40S ribosomal protein S2 (LDBPK_320460), Leishmania donovani [A0A3S7X558]

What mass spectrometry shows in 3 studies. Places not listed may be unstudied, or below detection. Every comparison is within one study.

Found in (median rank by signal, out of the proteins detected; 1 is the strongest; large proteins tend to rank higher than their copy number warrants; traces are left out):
- cultured cells: no. 21 of 5600 (3 studies, 8 to 160)
- axenic amastigotes: no. 610 of 2500 (1 study)

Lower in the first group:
- Leishmania donovani ornithine decarboxylase deletion (del-odc) promastigotes | 48 h putrescine starvation vs putrescine-supplemented 0 h | 1.7× (n=3)